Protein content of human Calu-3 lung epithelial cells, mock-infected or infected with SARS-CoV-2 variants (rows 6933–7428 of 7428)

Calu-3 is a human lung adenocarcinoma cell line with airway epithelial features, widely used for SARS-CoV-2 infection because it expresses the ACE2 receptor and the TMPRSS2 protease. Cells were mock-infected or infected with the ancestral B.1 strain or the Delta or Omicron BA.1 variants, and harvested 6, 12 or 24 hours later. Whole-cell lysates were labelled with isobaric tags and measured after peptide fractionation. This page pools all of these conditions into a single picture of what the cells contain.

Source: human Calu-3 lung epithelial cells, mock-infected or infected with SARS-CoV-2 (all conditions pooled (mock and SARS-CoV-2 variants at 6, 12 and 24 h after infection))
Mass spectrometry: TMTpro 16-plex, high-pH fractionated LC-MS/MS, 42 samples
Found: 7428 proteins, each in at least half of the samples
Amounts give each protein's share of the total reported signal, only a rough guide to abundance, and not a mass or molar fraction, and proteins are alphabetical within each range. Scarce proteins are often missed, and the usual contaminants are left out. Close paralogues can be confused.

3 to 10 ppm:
ABHD17C (Alpha/beta hydrolase domain-containing protein 17C); ACD (Adrenocortical dysplasia protein homolog); ACE (Angiotensin-converting enzyme); ADAM15 (Disintegrin and metalloproteinase domain-containing protein 15); ADGRF2P (Putative adhesion G protein-coupled receptor F2P); AFG1L (AFG1-like ATPase); AGGF1 (Angiogenic factor with G patch and FHA domains 1); ALDH1A1 (Aldehyde dehydrogenase 1A1); ANGEL1 (Protein angel homolog 1); APBA3 (Amyloid-beta A4 precursor protein-binding family A member 3); ARAP3 (Arf-GAP with Rho-GAP domain, ANK repeat and PH domain-containing protein 3); ARHGAP45 (Rho GTPase-activating protein 45); ARHGEF3 (Rho guanine nucleotide exchange factor 3); ASB7 (Ankyrin repeat and SOCS box protein 7); ASF1B (Histone chaperone ASF1B); ATF6B (Cyclic AMP-dependent transcription factor ATF-6 beta); AZGP1 (Zinc-alpha-2-glycoprotein); BBS9 (Protein PTHB1); BRF1 (Transcription factor IIIB 90 kDa subunit); CALCOCO1 (Calcium-binding and coiled-coil domain-containing protein 1).
CASP1 (Caspase-1); CASTOR1 (Cytosolic arginine sensor for mTORC1 subunit 1); CCDC117 (Coiled-coil domain-containing protein 117); CD109 (CD109 antigen); CDKN1B (Cyclin-dependent kinase inhibitor 1B); CHPT1 (Cholinephosphotransferase 1); CHTF8 (Chromosome transmission fidelity protein 8 homolog); CLK4 (Dual specificity protein kinase CLK4); CLSTN3 (Calsyntenin-3); COX11 (Cytochrome c oxidase assembly protein COX11, mitochondrial); CRBN (Protein cereblon); CUEDC2 (CUE domain-containing protein 2); CYP2U1 (Cytochrome P450 2U1); DEGS1 (Sphingolipid delta(4)-desaturase DES1); DESI2 (Deubiquitinase DESI2); DGKE (Diacylglycerol kinase epsilon); DHRS1 (Dehydrogenase/reductase SDR family member 1); DHX58 (ATP-dependent RNA helicase DHX58); DPM3 (Dolichol-phosphate mannosyltransferase subunit 3); DYNC2H1 (Cytoplasmic dynein 2 heavy chain 1).
ECHDC3 (Enoyl-CoA hydratase domain-containing protein 3, mitochondrial); EGR1 (Early growth response protein 1); EPHB4 (Ephrin type-B receptor 4); ERO1B (ERO1-like protein beta); FBXL19 (F-box/LRR-repeat protein 19); FERRY3 (Ferry endosomal RAB5 effector complex subunit 3); FIG4 (Polyphosphoinositide phosphatase); GMPR (GMP reductase 1); GON7 (EKC/KEOPS complex subunit GON7); GSKIP (GSK3B-interacting protein); GTPBP3 (5-taurinomethyluridine-[tRNA] synthase subunit GTPB3, mitochondrial); HASPIN (Serine/threonine-protein kinase haspin); HERPUD1 (Homocysteine-responsive endoplasmic reticulum-resident ubiquitin-like domain member 1 protein); HHEX (Hematopoietically-expressed homeobox protein HHEX); HLA-DMB (HLA class II histocompatibility antigen, DM beta chain); HSBP1 (Heat shock factor-binding protein 1); IL6ST (Interleukin-6 receptor subunit beta); ING5 (Inhibitor of growth protein 5); INSR (Insulin receptor); IQCB1 (IQ calmodulin-binding motif-containing protein 1).
IRF7 (Interferon regulatory factor 7); ITGA1 (Integrin alpha-1); JADE2 (E3 ubiquitin-protein ligase Jade-2); JMJD4 (2-oxoglutarate and iron-dependent oxygenase JMJD4); KCTD14 (BTB/POZ domain-containing protein KCTD14); KDF1 (Keratinocyte differentiation factor 1); KLHL11 (Kelch-like protein 11); KMT2D (Histone-lysine N-methyltransferase 2D); KNSTRN (Small kinetochore-associated protein); LDB1 (LIM domain-binding protein 1); LFNG (Beta-1,3-N-acetylglucosaminyltransferase lunatic fringe); LRCH1 (Leucine-rich repeat and calponin homology domain-containing protein 1); LRRC8C (Volume-regulated anion channel subunit LRRC8C); LTO1 (Protein LTO1 homolog); LURAP1L (Leucine rich adaptor protein 1-like); LYSMD3 (LysM and putative peptidoglycan-binding domain-containing protein 3); MACIR (Macrophage immunometabolism regulator); MANEA (Glycoprotein endo-alpha-1,2-mannosidase); MEST (Mesoderm-specific transcript homolog protein); Mgu (Uroporphyrinogen-III synthase).
MIER3 (Mesoderm induction early response protein 3); MLPH (Melanophilin); MRC2 (C-type mannose receptor 2); MTHFR (Methylenetetrahydrofolate reductase (NADPH)); MYCBP2 (E3 ubiquitin-protein ligase MYCBP2); NEIL2 (Endonuclease 8-like 2); NISCH (Nischarin); NPRL3 (GATOR1 complex protein NPRL3); NQO2 (Ribosyldihydronicotinamide dehydrogenase [quinone]); NR1H3 (Oxysterols receptor LXR-alpha); NR2F6 (Nuclear receptor subfamily 2 group F member 6); NRP2 (Neuropilin-2); NUDT4B (Diphosphoinositol polyphosphate phosphohydrolase NUDT4B); PABIR1 (PPP2R1A-PPP2R2A-interacting phosphatase regulator 1); PCLAF (PCNA-associated factor); PLLP (Plasmolipin); PPFIBP2 (Liprin-beta-2); PWWP2A (PWWP domain-containing protein 2A); RAP1GAP (Rap1 GTPase-activating protein 1); RAPGEF1 (Rap guanine nucleotide exchange factor 1).
RHBDF1 (Inactive rhomboid protein 1); RILPL1 (RILP-like protein 1); RNF126 (E3 ubiquitin-protein ligase RNF126); RNF145 (RING finger protein 145); RNF169 (E3 ubiquitin-protein ligase RNF169); RXRA (Retinoic acid receptor RXR-alpha); SAP30L (Histone deacetylase complex subunit SAP30L); SEMA3E (Semaphorin-3E); SFMBT1 (Scm-like with four MBT domains protein 1); SGMS2 (Phosphatidylcholine:ceramide cholinephosphotransferase 2); SGO1 (Shugoshin 1); SLC1A4 (Neutral amino acid transporter A); SLC25A32 (Solute carrier family 25 member 32); SLC35A3 (UDP-N-acetylglucosamine transporter); SLC35G2 (Solute carrier family 35 member G2); SLC43A3 (Equilibrative nucleobase transporter 1); SLC6A6 (Sodium- and chloride-dependent taurine transporter); SLCO3A1 (Solute carrier organic anion transporter family member 3A1); SLFN13 (Schlafen family member 13); SMOC1 (SPARC-related modular calcium-binding protein 1).
SMPD1 (Sphingomyelin phosphodiesterase); SNRNP48 (U11/U12 small nuclear ribonucleoprotein 48 kDa protein); SPICE1 (Spindle and centriole-associated protein 1); SRSF12 (Serine/arginine-rich splicing factor 12); SSNA1 (Microtubule nucleation factor SSNA1); STK11 (Serine/threonine-protein kinase STK11); STXBP6 (Syntaxin-binding protein 6); SYT13 (Synaptotagmin-13); SYTL1 (Synaptotagmin-like protein 1); TADA2B (Transcriptional adapter 2-beta); TAF5L (TAF5-like RNA polymerase II p300/CBP-associated factor-associated factor 65 kDa subunit 5L); TAF9B (Transcription initiation factor TFIID subunit 9B); TLCD3A (TLC domain-containing protein 3A); TLR3 (Toll-like receptor 3); TMEM135 (Transmembrane protein 135); TMEM51 (Transmembrane protein 51); TMEM9 (Proton-transporting V-type ATPase complex assembly regulator TMEM9); TUBGCP6 (Gamma-tubulin complex component 6); UBXN2A (UBX domain-containing protein 2A); UGCG (Ceramide glucosyltransferase).
VPS39 (Vam6/Vps39-like protein); ZC3H8 (Zinc finger CCCH domain-containing protein 8); ZNF330 (Zinc finger protein 330); ZNF444 (Zinc finger protein 444); ZNF462 (Zinc finger protein 462).

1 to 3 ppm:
ABCA2 (ATP-binding cassette sub-family A member 2); ABCB6 (ATP-binding cassette sub-family B member 6); ABCD4 (Lysosomal cobalamin transporter ABCD4); ABHD15 (Protein ABHD15); ABTB1 (Ankyrin repeat and BTB/POZ domain-containing protein 1); ACSL6 (Long-chain-fatty-acid--CoA ligase 6); AEBP2 (Zinc finger protein AEBP2); AFF1 (AF4/FMR2 family member 1); AFMID (Kynurenine formamidase); AHDC1 (Transcription factor Gibbin); ALDH1L2 (Mitochondrial 10-formyltetrahydrofolate dehydrogenase); AMACR (Alpha-methylacyl-CoA racemase); ANKRD46 (Ankyrin repeat domain-containing protein 46).
AP5B1 (AP-5 complex subunit beta-1); APBB1IP (Amyloid beta A4 precursor protein-binding family B member 1-interacting protein); APOL3 (Apolipoprotein L3); AREL1 (Apoptosis-resistant E3 ubiquitin protein ligase 1); ARHGEF17 (Rho guanine nucleotide exchange factor 17); ARHGEF26 (Rho guanine nucleotide exchange factor 26); ARHGEF35 (Rho guanine nucleotide exchange factor 35); ARHGEF40 (Rho guanine nucleotide exchange factor 40); ARLN (Sarcoplasmic/endoplasmic reticulum calcium ATPase regulator ARLN); ARRB1 (Beta-arrestin-1); ASB6 (Ankyrin repeat and SOCS box protein 6); ASXL2 (Putative Polycomb group protein ASXL2); ATAD2B (ATPase family AAA domain-containing protein 2B).
ATL1 (Atlastin-1); AXIN1 (Axin-1); B4GALNT3 (Beta-1,4-N-acetylgalactosaminyltransferase 3); BAIAP2L2 (BAR/IMD domain-containing adapter protein 2-like 2); BANP (Protein BANP); BCL2L12 (Bcl-2-like protein 12); BCL3 (B-cell lymphoma 3 protein); BLOC1S4 (Biogenesis of lysosome-related organelles complex 1 subunit 4); BLTP1 (Bridge-like lipid transfer protein family member 1); BLZF1 (Golgin-45); BMI1 (Polycomb complex protein BMI-1); BORCS7 (BLOC-1-related complex subunit 7); BORCS8 (BLOC-1-related complex subunit 8).
BRF2 (Transcription factor IIIB 50 kDa subunit); BSCL2 (Seipin); BTBD10 (BTB/POZ domain-containing protein 10); BUB1 (Mitotic checkpoint serine/threonine-protein kinase BUB1); C12orf57 (Protein C10); C18orf21 (UPF0711 protein C18orf21); C2CD2 (C2 domain-containing protein 2); CAB39L (Calcium-binding protein 39-like); CAMK1 (Calcium/calmodulin-dependent protein kinase type 1); CAMKMT (Calmodulin-lysine N-methyltransferase); CBX2 (Chromobox protein homolog 2); CCDC82 (Coiled-coil domain-containing protein 82); CCDC85B (Coiled-coil domain-containing protein 85B).
CCHCR1 (Coiled-coil alpha-helical rod protein 1); CD274 (Programmed cell death 1 ligand 1); CDKL5 (Cyclin-dependent kinase-like 5); CENPO (Centromere protein O); CENPS (Centromere protein S); CEP104 (Centrosomal protein of 104 kDa); CEP120 (Centrosomal protein of 120 kDa); CEP78 (Centrosomal protein of 78 kDa); CES1 (Liver carboxylesterase 1); CHD7 (Chromodomain-helicase-DNA-binding protein 7); CHPF2 (Chondroitin sulfate glucuronyltransferase); CHST14 (Carbohydrate sulfotransferase 14); CHST9 (Carbohydrate sulfotransferase 9).
CIZ1 (Cip1-interacting zinc finger protein); CLCN5 (H(+)/Cl(-) exchange transporter 5); CLDN1 (Claudin-1); CLN3 (Battenin); CLSPN (Claspin); CNKSR1 (Connector enhancer of kinase suppressor of ras 1); CNPY4 (Protein canopy homolog 4); COP1 (E3 ubiquitin-protein ligase COP1); COPRS (Coordinator of PRMT5 and differentiation stimulator); CRADD (Death domain-containing protein CRADD); CSGALNACT1 (Chondroitin sulfate N-acetylgalactosaminyltransferase 1); CST3 (Cystatin-C); CTSV (Cathepsin L2).
CTU1 (Cytoplasmic tRNA 2-thiolation protein 1); DALRD3 (DALR anticodon-binding domain-containing protein 3); DCBLD1 (Discoidin, CUB and LCCL domain-containing protein 1); DENND1A (DENN domain-containing protein 1A); DENND2B (DENN domain-containing protein 2B); DGKZ (Diacylglycerol kinase zeta); DNAAF3 (Dynein axonemal assembly factor 3); DNAL1 (Dynein axonemal light chain 1); DNLZ (DNL-type zinc finger protein); DTWD2 (tRNA-uridine aminocarboxypropyltransferase 2); EEF1AKMT4 (EEF1A lysine methyltransferase 4); EIF2AK1 (Eukaryotic translation initiation factor 2-alpha kinase 1); EMC9 (ER membrane protein complex subunit 9).
ENO3 (Beta-enolase); ENTPD5 (Nucleoside diphosphate phosphatase ENTPD5); EPC1 (Enhancer of polycomb homolog 1); ERN1 (Serine/threonine-protein kinase/endoribonuclease IRE1); ESPL1 (Separin); FAAH (Fatty-acid amide hydrolase 1); FAM241A (Uncharacterized protein FAM241A); FBXO21 (F-box only protein 21); FBXO30 (F-box only protein 30); FEM1B (Protein fem-1 homolog B); FLCN (Folliculin); FMN1 (Formin-1); FSD1 (Fibronectin type III and SPRY domain-containing protein 1).
FUOM (Fucose mutarotase); FUT11 (GDP-fucose protein O-fucosyltransferase 4); FUT4 (Alpha-(1,3)-fucosyltransferase 4); FZD6 (Frizzled-6); GAS2L3 (GAS2-like protein 3); GATA6 (Transcription factor GATA-6); GJA1 (Gap junction alpha-1 protein); GLIS3 (Zinc finger protein GLIS3); GPSM1 (G-protein-signaling modulator 1); GPX2 (Glutathione peroxidase 2); GTDC1 (tRNA-queuosine alpha-mannosyltransferase); GTPBP8 (GTP-binding protein 8); GYG2 (Glycogenin-2).
HECA (Headcase protein homolog); HIVEP1 (Zinc finger protein 40); HLA-DQB1 (HLA class II histocompatibility antigen, DQ beta 1 chain); HSF2 (Heat shock factor protein 2); ID1 (DNA-binding protein inhibitor ID-1); IGFBP1 (Insulin-like growth factor-binding protein 1); IGSF8 (Immunoglobulin superfamily member 8); IQCJ-SCHIP1 (IQCJ-SCHIP1 readthrough transcript protein); ITPR1 (Inositol 1,4,5-trisphosphate-gated calcium channel ITPR1); JADE1 (Protein Jade-1); KANK1 (KN motif and ankyrin repeat domain-containing protein 1); KAT5 (Histone acetyltransferase KAT5); KBTBD6 (Kelch repeat and BTB domain-containing protein 6).
KIF5C (Kinesin heavy chain isoform 5C); KIFC3 (Kinesin-like protein KIFC3); KLF5 (Krueppel-like factor 5); KLHDC3 (Kelch domain-containing protein 3); KLHL26 (Kelch-like protein 26); KMT2C (Histone-lysine N-methyltransferase 2C); KPTN (KICSTOR complex protein kaptin); KRTCAP3 (Keratinocyte-associated protein 3); KYAT1 (Kynurenine--oxoglutarate transaminase 1); LARP1B (La-related protein 1B); LDHD (Probable D-lactate dehydrogenase, mitochondrial); LETM2 (LETM1 domain-containing protein LETM2, mitochondrial); LIMK1 (LIM domain kinase 1).
LIN54 (Protein lin-54 homolog); LIPG (Endothelial lipase); LRP10 (Low-density lipoprotein receptor-related protein 10); LRRC8D (Volume-regulated anion channel subunit LRRC8D); LRRN1 (Leucine-rich repeat neuronal protein 1); MAFF (Transcription factor MafF); MAFG (Transcription factor MafG); MAGI3 (Membrane-associated guanylate kinase, WW and PDZ domain-containing protein 3); MAN2A2 (Alpha-mannosidase 2x); MAP1A (Microtubule-associated protein 1A); MBOAT1 (Membrane-bound glycerophospholipid O-acyltransferase 1); MCL1 (Induced myeloid leukemia cell differentiation protein Mcl-1); MCRIP2 (MAPK regulated corepressor interacting protein 2).
MED30 (Mediator of RNA polymerase II transcription subunit 30); MFSD5 (Molybdate-anion transporter); MINDY1 (Ubiquitin carboxyl-terminal hydrolase MINDY-1); MIPOL1 (Mirror-image polydactyly gene 1 protein); MIS18BP1 (Mis18-binding protein 1); MKRN1 (E3 ubiquitin-protein ligase makorin-1); MPLKIP (M-phase-specific PLK1-interacting protein); MRFAP1 (MORF4 family-associated protein 1); MROH6 (Maestro heat-like repeat-containing protein family member 6); MSL2 (E3 ubiquitin-protein ligase MSL2); MTERF1 (Transcription termination factor 1, mitochondrial); MYL9 (Myosin regulatory light polypeptide 9); NDOR1 (NADPH-dependent diflavin oxidoreductase 1).
NEK6 (Serine/threonine-protein kinase Nek6); NEURL3 (E3 ubiquitin-protein ligase NEURL3); NLRX1 (NLR family member X1); NMRK1 (Nicotinamide riboside kinase 1); NOTCH3 (Neurogenic locus notch homolog protein 3); NUDT14 (Uridine diphosphate glucose pyrophosphatase NUDT14); NUDT18 (8-oxo-dGDP phosphatase NUDT18); NYNRIN (Protein NYNRIN); OSBPL7 (Oxysterol-binding protein-related protein 7); OSCP1 (Protein OSCP1); PAN2 (PAN2-PAN3 deadenylation complex catalytic subunit PAN2); PAQR4 (Progestin and adipoQ receptor family member 4); PDCD7 (Programmed cell death protein 7).
PDE3A (cGMP-inhibited 3',5'-cyclic phosphodiesterase 3A); PDK1 ([Pyruvate dehydrogenase (acetyl-transferring)] kinase isozyme 1, mitochondrial); PDSS1 (All trans-polyprenyl-diphosphate synthase PDSS1); PELI1 (E3 ubiquitin-protein ligase pellino homolog 1); PGBD3 (PiggyBac transposable element-derived protein 3); PHAF1 (Phagosome assembly factor 1); PHF20 (PHD finger protein 20); PHF21A (PHD finger protein 21A); PHLDA3 (Pleckstrin homology-like domain family A member 3); PIAS4 (E3 SUMO-protein ligase PIAS4); PIGP (Phosphatidylinositol N-acetylglucosaminyltransferase subunit P); PLCB2 (1-phosphatidylinositol 4,5-bisphosphate phosphodiesterase beta-2); PLEKHH3 (Pleckstrin homology domain-containing family H member 3).
PLEKHM2 (Pleckstrin homology domain-containing family M member 2); PLPP6 (Polyisoprenoid diphosphate/phosphate phosphohydrolase PLPP6); PMEPA1 (Protein TMEPAI); POLG2 (DNA polymerase subunit gamma-2); POLR1H (DNA-directed RNA polymerase I subunit RPA12); PPT2 (Lysosomal thioesterase PPT2); PRKD3 (Serine/threonine-protein kinase D3); PRMT2 (Protein arginine N-methyltransferase 2); PRNP (Major prion protein); PRPF40B (Pre-mRNA-processing factor 40 homolog B); PRR36 (Proline-rich protein 36); PTPN21 (Tyrosine-protein phosphatase non-receptor type 21); PTPRH (Receptor-type tyrosine-protein phosphatase H).
R3HDM2 (R3H domain-containing protein 2); RAB11A (Ras-related protein Rab-11A); RAB17 (Ras-related protein Rab-17); RAB38 (Ras-related protein Rab-38); RAD51AP1 (RAD51-associated protein 1); RBFA (Putative ribosome-binding factor A, mitochondrial); RBM38 (RNA-binding protein 38); RC3H2 (Roquin-2); REX1BD (Required for excision 1-B domain-containing protein); RFFL (E3 ubiquitin-protein ligase rififylin); RGS14 (Regulator of G-protein signaling 14); RHBDD1 (Rhomboid-related protein 4); RIN3 (Ras and Rab interactor 3).
RIPK4 (Receptor-interacting serine/threonine-protein kinase 4); RLF (Zinc finger protein Rlf); RLIM (E3 ubiquitin-protein ligase RLIM); RMDN2 (Regulator of microtubule dynamics protein 2); RNF216 (E3 ubiquitin-protein ligase RNF216); RPL36AL (Ribosomal protein eL42-like); RPP25L (Ribonuclease P protein subunit p25-like protein); RPS6KC1 (Ribosomal protein S6 kinase delta-1); RSAD1 (Radical S-adenosyl methionine domain-containing protein 1, mitochondrial); RTL8B (Retrotransposon Gag-like protein 8B); RUSC1 (AP-4 complex accessory subunit RUSC1); SAMD12 (Sterile alpha motif domain-containing protein 12); SASH1 (SAM and SH3 domain-containing protein 1).
SDCCAG8 (Serologically defined colon cancer antigen 8); SELENBP1 (Methanethiol oxidase); SENP5 (Sentrin-specific protease 5); SEPTIN4 (Septin-4); SH2B1 (SH2B adapter protein 1); SHROOM1 (Protein Shroom1); SIK2 (Serine/threonine-protein kinase SIK2); SIKE1 (Suppressor of IKBKE 1); SLC19A3 (Thiamine transporter 2); SLC26A6 (Solute carrier family 26 member 6); SLC45A4 (Solute carrier family 45 member 4); SMG6 (Telomerase-binding protein EST1A); SMUG1 (Single-strand selective monofunctional uracil DNA glycosylase).
SMYD4 (Protein-lysine N-methyltransferase SMYD4); SPINDOC (Spindlin interactor and repressor of chromatin-binding protein); SREBF1 (Sterol regulatory element-binding protein 1); STARD7 (StAR-related lipid transfer protein 7, mitochondrial); STIM2 (Stromal interaction molecule 2); STING1 (Stimulator of interferon genes protein); STK11IP (Serine/threonine-protein kinase 11-interacting protein); STK35 (Serine/threonine-protein kinase 35); SYNGR3 (Synaptogyrin-3); TAFAZZIN (Tafazzin); TBC1D8 (TBC1 domain family member 8); TENT2 (Poly(A) RNA polymerase GLD2); TFAP2B (Transcription factor AP-2-beta).
TFAP4 (Transcription factor AP-4); TFDP1 (Transcription factor Dp-1); TFDP2 (Transcription factor Dp-2); THAP4 (Peroxynitrite isomerase THAP4); TINF2 (TERF1-interacting nuclear factor 2); TMCO6 (Transmembrane and coiled-coil domain-containing protein 6); TMEM128 (Transmembrane protein 128); TMEM143 (Transmembrane protein 143); TMEM260 (Protein O-mannosyl-transferase TMEM260); TMEM35B (Transmembrane protein 35B); TMEM94 (Transmembrane protein 94); TMPPE (Transmembrane protein with metallophosphoesterase domain); TMTC2 (Protein O-mannosyl-transferase TMTC2).
TPRG1L (Tumor protein p63-regulated gene 1-like protein); TRIM15 (E3 ubiquitin-protein ligase TRIM15); TRIM34 (E3 ubiquitin-protein ligase TRIM34); TSKU (Tsukushi); TTC21B (Tetratricopeptide repeat protein 21B); TTC39B (Tetratricopeptide repeat protein 39B); TTF1 (Transcription termination factor 1); TUBAL3 (Tubulin alpha chain-like 3); TUT1 (Speckle targeted PIP5K1A-regulated poly(A) polymerase); UBE2D4 (Ubiquitin-conjugating enzyme E2 D4); UBE2Q2 (Ubiquitin-conjugating enzyme E2 Q2); UBE3D (E3 ubiquitin-protein ligase E3D); UBN2 (Ubinuclein-2).
UBXN2B (UBX domain-containing protein 2B); UCK1 (Uridine-cytidine kinase 1); UGGT2 (UDP-glucose:glycoprotein glucosyltransferase 2); ULK3 (Serine/threonine-protein kinase ULK3); UMAD1 (UBAP1-MVB12-associated (UMA)-domain containing protein 1); USP38 (Ubiquitin carboxyl-terminal hydrolase 38); VAMP2 (Vesicle-associated membrane protein 2); VSIG10 (V-set and immunoglobulin domain-containing protein 10); WDR81 (WD repeat-containing protein 81); WNT7A (Protein Wnt-7a); XPR1 (Solute carrier family 53 member 1); YDJC (Carbohydrate deacetylase); YIPF2 (Protein YIPF2).
YY1AP1 (YY1-associated protein 1); ZBTB1 (Zinc finger and BTB domain-containing protein 1); ZBTB45 (Zinc finger and BTB domain-containing protein 45); ZBTB7A (Zinc finger and BTB domain-containing protein 7A); ZBTB9 (Zinc finger and BTB domain-containing protein 9); ZDHHC17 (Palmitoyltransferase ZDHHC17); ZDHHC6 (Palmitoyltransferase ZDHHC6); ZER1 (Protein zer-1 homolog); ZFYVE26 (Zinc finger FYVE domain-containing protein 26); ZHX3 (Zinc fingers and homeoboxes protein 3); ZKSCAN1 (Zinc finger protein with KRAB and SCAN domains 1); ZNF22 (Zinc finger protein 22); ZNF292 (Zinc finger protein 292).
ZNF511 (Zinc finger protein 511); ZNF581 (Zinc finger protein 581); ZNF587 (Zinc finger protein 587); ZNF668 (Zinc finger protein 668); ZXDC (Zinc finger protein ZXDC).

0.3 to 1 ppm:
AGTPBP1 (Cytosolic carboxypeptidase 1); BTBD9 (BTB/POZ domain-containing protein 9); CDKN1A (Cyclin-dependent kinase inhibitor 1); CSNK1E (Casein kinase I isoform epsilon); ELK4 (ETS domain-containing protein Elk-4); ELL (RNA polymerase II elongation factor ELL); FGGY (FGGY carbohydrate kinase domain-containing protein); HERC3 (Probable E3 ubiquitin-protein ligase HERC3); HNF4G (Hepatocyte nuclear factor 4-gamma); ITGB1BP1 (Integrin beta-1-binding protein 1); KLF4 (Krueppel-like factor 4); LBH (Protein LBH); LPIN2 (Phosphatidate phosphatase LPIN2); MAPT (Microtubule-associated protein tau); MEGF8 (Multiple epidermal growth factor-like domains protein 8); MEX3D (RNA-binding protein MEX3D); MPPE1 (Metallophosphoesterase 1); NXN (Nucleoredoxin); ORMDL2 (ORM1-like protein 2); PPP2R2D (Serine/threonine-protein phosphatase 2A 55 kDa regulatory subunit B delta isoform); PRKAA2 (5'-AMP-activated protein kinase catalytic subunit alpha-2); RAD51C (DNA repair protein RAD51 homolog 3); RDH10 (Retinol dehydrogenase 10); SDK1 (Protein sidekick-1); SIK3 (Serine/threonine-protein kinase SIK3); SYNPO (Synaptopodin).
SYTL2 (Synaptotagmin-like protein 2); TARS3 (Threonine--tRNA ligase 2, cytoplasmic); TNFRSF10A (Tumor necrosis factor receptor superfamily member 10A); TRIM68 (E3 ubiquitin-protein ligase TRIM68); TULP3 (Tubby-related protein 3); VPS37C (Vacuolar protein sorting-associated protein 37C); ZNF827 (Zinc finger protein 827); ZSCAN18 (Zinc finger and SCAN domain-containing protein 18).